Lipids detected by positive-mode LC-MS in the canine histiocytic sarcoma cell line DH82

DH82 is a canine cell line from a malignant histiocytosis, a tumour of macrophage-like cells. Cells were cultured in serum-containing RPMI without treatment, then extracted with methyl-tert-butyl ether and analysed by untargeted LC-MS. The study profiled many canine cancer lines to link lipid composition with their sensitivity to ferroptosis.

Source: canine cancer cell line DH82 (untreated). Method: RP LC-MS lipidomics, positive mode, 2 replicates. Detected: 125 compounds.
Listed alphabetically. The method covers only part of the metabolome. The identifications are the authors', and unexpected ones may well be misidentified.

* CE 16:0
* CE 16:1
* CE 17:1
* CE 18:1
* CE 18:2
* CE 18:3
* CE 20:1
* CE 20:2
* CE 20:3
* CE 20:4
* CE 20:5
* CE 22:4
* CE 22:5
* CE 22:6
* CE 24:4
* Cer 18:0;O2/16:0
* Cer 18:0;O2/24:1
* Cer 18:1;O/24:0
* Cer 18:1;O2/14:0
* Cer 18:1;O2/16:0
* Cer 18:1;O2/18:0
* Cer 18:1;O2/20:0
* Cer 18:1;O2/22:0
* Cer 18:1;O2/22:1
* Cer 18:1;O2/23:0
* Cer 18:1;O2/24:0
* Cer 18:1;O2/24:1
* Cer 18:1;O2/26:1
* Cer 18:2;O2/16:0
* Cer 18:2;O2/22:0
* Cer 18:2;O2/23:0
* Cer 18:2;O2/24:0
* Coenzyme Q10
* DG 14:0_16:0
* DG 14:0_16:1
* DG 16:0_16:0
* DG 16:0_16:1
* DG 16:0_17:1
* DG 16:0_18:0
* DG 16:0_18:1
* DG 16:0_20:3
* DG 16:0_20:4
* DG 16:0_22:1
* DG 16:0_24:0
* DG 16:0_24:1
* DG 16:1_16:1
* DG 16:1_18:1
* DG 17:2_18:0
* DG 18:0_18:0
* DG 18:0_18:1
* DG 18:0_20:2
* DG 18:0_20:4
* DG 18:0_22:4
* DG 18:0_22:5
* DG 18:1_18:1
* DG 18:1_18:2
* DG 18:1_19:1
* DG 18:1_20:2
* DG 18:1_20:4
* DG 18:1_22:1
* DG 18:1_22:2
* DG 18:1_22:3 (tentative)
* DG 18:1_22:4
* DG 18:1_22:5
* DG 18:1_22:6
* DG 18:1_24:0
* DG 18:1_24:1
* DG 18:1_24:4
* Hex2Cer 18:1;O2/16:0
* Hex2Cer 18:1;O2/24:0
* Hex2Cer 18:1;O2/24:1
* HexCer 18:1;O2/16:0
* HexCer 18:1;O2/22:0
* HexCer 18:1;O2/24:0
* HexCer 18:1;O2/26:1
* SM 32:0;O2
* SM 32:1;O2
* SM 32:2;O2
* SM 33:1;O2
* SM 34:0;O2
* SM 34:1;O2
* SM 34:2;O2
* SM 35:1;O2
* SM 36:0;O2
* SM 36:1;O2
* SM 36:2;O2
* SM 38:0;O2
* SM 38:1;O2
* SM 38:2;O2
* SM 40:0;O2
* SM 40:1;O2
* SM 41:1;O2
* SM 42:1;O2
* SM 42:2;O2
* SM 42:3;O2
* SM 44:2;O2
* ST 27:1;O
* ST 27:2;O
* TG 12:0_12:0_16:0
* TG 12:0_14:0_16:0
* TG 13:0_14:0_16:0
* TG 14:0_14:0_16:0
* TG 14:0_14:0_16:1
* TG 14:0_15:0_16:0
* TG 14:0_15:0_18:1
* TG 14:0_15:0_18:4
* TG 14:0_16:0_16:0
* TG 14:0_16:0_16:1
* TG 14:0_16:0_18:1
* TG 14:0_16:1_17:1
* TG 15:0_16:0_16:0
* TG 15:0_16:0_18:1
* TG 16:0_16:0_16:0
* TG 16:0_16:0_18:0
* TG 16:0_16:0_18:1
* TG 16:0_17:0_18:0
* TG 16:0_18:0_18:0
* TG 16:0_18:0_18:1
* TG 16:0_18:0_20:0
* TG 16:0_18:1_22:0
* TG 16:0_18:1_22:1
* TG 16:0_18:1_24:0
* TG 16:0_18:1_24:1
* TG 18:0_18:0_18:1
* TG 18:1_18:1_24:0

Cholesteryl esters with polyunsaturated chains such as 20:4, 20:5 and 22:6 were detected alongside ceramides, glycosylceramides and sphingomyelins. Most triacylglycerols detected carry saturated or monounsaturated chains. Some lipid may derive from the fetal bovine serum in the medium.